fwd, Four wheel drive, isoform C in Drosophila melanogaster [Q9BKJ2]

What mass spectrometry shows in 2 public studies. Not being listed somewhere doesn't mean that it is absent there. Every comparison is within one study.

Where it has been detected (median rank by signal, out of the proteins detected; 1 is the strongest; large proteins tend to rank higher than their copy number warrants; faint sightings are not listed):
• testis | #3300 of 5700 (1 study)

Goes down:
• Fl(2)d knockdown vs lacZ control knockdown — Drosophila S2R+ cells — 1.7-fold (n=4)
• Virilizer knockdown vs lacZ control knockdown — Drosophila S2R+ cells — 1.6-fold (n=4)